# LOC100791645 glucomannan 4-beta-mannosyltransferase, Glycine max [I1LRC1]

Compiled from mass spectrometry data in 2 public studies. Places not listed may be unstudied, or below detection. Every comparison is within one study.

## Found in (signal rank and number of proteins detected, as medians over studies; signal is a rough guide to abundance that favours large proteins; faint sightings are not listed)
- root [#840 of 5500 (1 study)]
- radicle [#670 of 3100 (1 study)]

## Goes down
- radicles of germinating soybean seeds; 50 mM CaCl2 vs water: 1.9-fold (n=3)
- roots including hypocotyl of 4-day-old soybean seedlings, cultivar Enrei; flooding (2 days) vs non-flooded, in wild type: 9-fold (n=3)
- roots including hypocotyl of 4-day-old soybean seedlings, flooding-tolerant mutant line; flooding (2 days) vs non-flooded, in mutant line: 11-fold (n=3)